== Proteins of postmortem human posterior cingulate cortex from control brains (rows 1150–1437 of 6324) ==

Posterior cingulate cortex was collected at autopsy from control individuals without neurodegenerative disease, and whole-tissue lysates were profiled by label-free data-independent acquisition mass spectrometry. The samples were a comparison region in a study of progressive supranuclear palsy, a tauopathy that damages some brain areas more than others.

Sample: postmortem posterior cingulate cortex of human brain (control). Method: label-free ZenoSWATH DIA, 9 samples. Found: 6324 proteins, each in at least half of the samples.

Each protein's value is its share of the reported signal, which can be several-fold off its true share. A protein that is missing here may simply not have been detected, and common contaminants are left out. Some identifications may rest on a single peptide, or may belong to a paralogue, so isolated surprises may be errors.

gene_name	abundance (%)	detected_in
PCSK1N	0.013	9/9
HSPG2	0.013	9/9
ANXA11	0.013	9/9
TRAPPC3	0.013	9/9
TPM1	0.013	9/9
C3	0.013	9/9
PSMC2	0.013	9/9
CNTN2	0.013	9/9
DOCK3	0.013	9/9
LGI1	0.013	9/9
PDK3	0.013	9/9
RAB11FIP5	0.013	9/9
NSFL1C	0.013	9/9
FUS	0.013	9/9
TIPRL	0.013	9/9
GSTT1	0.013	7/9
MLC1	0.013	9/9
RALB	0.013	9/9
DLG1	0.013	9/9
PCCA	0.013	9/9
RAB3B	0.012	9/9
PSMB3	0.012	9/9
PTK2B	0.012	9/9
SYT12	0.012	9/9
TFG	0.012	9/9
PSMA6	0.012	9/9
MVP	0.012	9/9
SRCIN1	0.012	9/9
RPL18A	0.012	9/9
GUCY1B1	0.012	9/9
UBE2K	0.012	9/9
RPS18	0.012	9/9
SYPL1	0.012	9/9
PPP1CC	0.012	9/9
HARS1	0.012	9/9
LGALS3	0.012	9/9
TXNRD1	0.012	9/9
GGCT	0.012	9/9
APEH	0.012	9/9
SLC32A1	0.012	9/9
PRPF8	0.012	9/9
SLC30A3	0.012	9/9
CCDC6	0.012	9/9
PITHD1	0.012	9/9
PPP1R9B	0.012	9/9
MTX2	0.012	9/9
BLMH	0.012	9/9
MCTS1	0.012	9/9
RAB27B	0.012	9/9
SGIP1	0.012	9/9
NAA15	0.012	9/9
RAB4B	0.012	9/9
HPX	0.012	9/9
NFS1	0.012	9/9
RTCB	0.012	9/9
DBT	0.012	9/9
TNPO1	0.012	9/9
IST1	0.012	9/9
SNX2	0.012	9/9
SYT7	0.012	9/9
ACOT1	0.012	9/9
BLVRA	0.012	9/9
SCO1	0.012	9/9
RPL12	0.012	9/9
STOML3	0.012	9/9
HOMER1	0.012	9/9
C11orf68	0.012	9/9
MARCKS	0.012	9/9
HIBADH	0.012	9/9
GAS7	0.012	9/9
PCDH1	0.012	9/9
PGAM5	0.012	9/9
FBLN1	0.012	9/9
LMAN2	0.012	9/9
PPP1CB	0.012	9/9
PMVK	0.012	9/9
SCN2A	0.012	9/9
TECPR1	0.012	9/9
YARS1	0.012	9/9
MPI	0.012	9/9
PSMD13	0.012	9/9
LAP3	0.012	9/9
LLGL1	0.012	9/9
GPD1	0.012	9/9
RABGGTA	0.012	9/9
FXYD1	0.012	9/9
ACADM	0.012	9/9
ARHGEF7	0.012	9/9
PLEKHB1	0.012	9/9
MT-ND1	0.012	7/9
PSME3	0.012	9/9
WARS1	0.012	9/9
ADAM23	0.012	9/9
DDAH2	0.012	9/9
RAB8A	0.012	9/9
FBL	0.012	9/9
TMX3	0.012	9/9
NDUFA5	0.012	9/9
DTD1	0.012	9/9
COX5B	0.012	9/9
DIRAS1	0.012	9/9
CARS1	0.012	9/9
FXR2	0.012	9/9
SLC8A1	0.012	9/9
HRAS	0.011	9/9
GNL1	0.011	9/9
PCCB	0.011	9/9
PI4KA	0.011	9/9
FLII	0.011	9/9
PSMA2	0.011	9/9
COL6A1	0.011	9/9
PSMB4	0.011	9/9
COPA	0.011	9/9
SMAP1	0.011	9/9
NKRF	0.011	9/9
SVIP	0.011	9/9
PSMD3	0.011	9/9
HINT3	0.011	9/9
RAP1GAP	0.011	9/9
PDIA6	0.011	9/9
DYRK1A	0.011	9/9
CSDE1	0.011	9/9
NIT2	0.011	9/9
SORD	0.011	9/9
VCL	0.011	9/9
GSK3B	0.011	9/9
UBXN6	0.011	9/9
HMGCS1	0.011	9/9
TPPP3	0.011	9/9
USP9X	0.011	9/9
FAM186B	0.011	9/9
SCN2B	0.011	9/9
ADAP1	0.011	9/9
ANXA1	0.011	9/9
DHX9	0.011	9/9
ADK	0.011	9/9
HYOU1	0.011	9/9
UBQLN2	0.011	9/9
EIF4G2	0.011	9/9
WDR37	0.011	9/9
FDFT1	0.011	9/9
DNAJA3	0.011	9/9
PSMD11	0.011	9/9
PGM3	0.011	9/9
PSMD14	0.011	9/9
DDX6	0.011	9/9
SLC4A10	0.011	9/9
CLIP2	0.011	9/9
DMXL2	0.011	9/9
EEF1D	0.011	9/9
COL18A1	0.011	9/9
GLTP	0.011	9/9
GCDH	0.011	9/9
PPP5C	0.011	9/9
RBP1	0.011	9/9
TARS1	0.011	9/9
KCTD16	0.011	9/9
SCAI	0.011	9/9
COPS3	0.011	9/9
COPS7A	0.011	9/9
LAMB2	0.011	9/9
RHEB	0.011	9/9
IARS2	0.011	9/9
SARS2	0.011	9/9
GSTT2/GSTT2B	0.011	9/9
SCN3B	0.011	9/9
SEC31A	0.011	9/9
CTNND2	0.011	9/9
PPP2R5E	0.011	9/9
ARF4	0.011	9/9
SNX3	0.011	9/9
NDUFAF7	0.011	9/9
SRC	0.011	9/9
FUNDC2	0.011	9/9
RAB23	0.011	9/9
KYAT3	0.011	9/9
PPM1H	0.011	9/9
APPL1	0.011	9/9
ARRB1	0.011	9/9
STXBP3	0.011	9/9
MT-CO1	0.011	9/9
MICOS13	0.011	9/9
AGL	0.011	9/9
SRSF7	0.011	9/9
CLSTN1	0.011	9/9
SBF1	0.011	9/9
PRPSAP1	0.011	9/9
UFC1	0.011	9/9
GCLC	0.011	9/9
ATP1B3	0.011	9/9
RRAS	0.011	9/9
ITFG1	0.011	9/9
DPP10	0.011	9/9
KIF1A	0.011	9/9
TINAGL1	0.011	9/9
DGKB	0.011	9/9
ANK3	0.011	9/9
CAMKK1	0.011	9/9
MCAM	0.011	9/9
MIEN1	0.011	9/9
CA4	0.011	9/9
DNAJB4	0.01	9/9
AKR1E2	0.01	9/9
ANKS1B	0.01	9/9
DCLK2	0.01	9/9
ISOC2	0.01	9/9
DUSP3	0.01	9/9
CIRBP	0.01	9/9
MARK2	0.01	9/9
KIAA1217	0.01	9/9
ARMC10	0.01	9/9
SLC25A24	0.01	9/9
MPP2	0.01	9/9
PPP2CA	0.01	9/9
HYCC2	0.01	9/9
ACSL3	0.01	9/9
CORO1B	0.01	9/9
TMEM11	0.01	9/9
EIF2S1	0.01	9/9
PRPF19	0.01	9/9
SLC6A7	0.01	9/9
FMNL2	0.01	9/9
BRSK1	0.01	9/9
TIMM50	0.01	9/9
VPS8	0.01	9/9
MATR3	0.01	9/9
PLCL1	0.01	9/9
SLC12A2	0.01	9/9
ATG7	0.01	9/9
RPS20	0.01	9/9
DLGAP1	0.01	9/9
HNRNPH3	0.01	9/9
DCTN4	0.01	9/9
WDR7	0.01	9/9
MLF2	0.01	9/9
ACO1	0.01	9/9
OGA	0.01	9/9
SET	0.01	9/9
SLC25A13	0.01	9/9
UBR4	0.01	9/9
SLC6A1	0.01	9/9
MYDGF	0.01	9/9
APRT	0.01	9/9
FARP1	0.01	9/9
SEC14L2	0.01	9/9
UPF1	0.01	9/9
TXNDC17	0.01	9/9
PSMD2	0.01	9/9
HGS	0.01	9/9
HERC4	0.01	9/9
BCKDHB	0.01	9/9
MGST1	0.01	9/9
CYTH3	0.0099	9/9
ATAD1	0.0099	9/9
IGSF21	0.0099	9/9
OLFM1	0.0099	9/9
CDC42BPB	0.0099	9/9
PLCD1	0.0099	9/9
CFL2	0.0099	9/9
MTCL3	0.0098	9/9
AKR1C3	0.0098	9/9
ELOC	0.0098	9/9
PRUNE2	0.0098	9/9
FAF2	0.0098	9/9
STX7	0.0098	9/9
COPS8	0.0098	9/9
MAP4	0.0098	9/9
PARP1	0.0098	9/9
TMED10	0.0098	9/9
ROBO2	0.0098	9/9
PLXNA4	0.0098	9/9
PRKAR1A	0.0098	9/9
SND1	0.0098	9/9
GNAI3	0.0098	9/9
GMPS	0.0098	9/9
GABBR2	0.0097	9/9
LYPLAL1	0.0097	9/9
COPS4	0.0097	9/9
HCN2	0.0097	9/9
TMEM163	0.0097	9/9
CDH2	0.0097	9/9
PSMB5	0.0097	9/9
MECR	0.0097	9/9
CRKL	0.0096	9/9
EPS15L1	0.0096	9/9
ST13	0.0096	9/9
USP7	0.0096	9/9
GAD2	0.0096	9/9